# Rhodotorula toruloides RHTO_01903 (Carnitine O-acetyltransferase) [M7WLQ0]

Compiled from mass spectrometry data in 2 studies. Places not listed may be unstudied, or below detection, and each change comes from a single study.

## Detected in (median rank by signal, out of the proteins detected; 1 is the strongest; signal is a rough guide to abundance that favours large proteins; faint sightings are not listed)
- cultured cells: #1400 of 3000 (2 studies, 1300 to 1500)

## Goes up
- 120 h stationary phase vs 48 h exponential phase, in Rhodotorula toruloides cells grown on xylose in batch bioreactors: 2.7× (n=3)
- 168 h late stationary phase vs 48 h exponential phase, in Rhodotorula toruloides cells grown on xylose in batch bioreactors: 3.1× (n=3)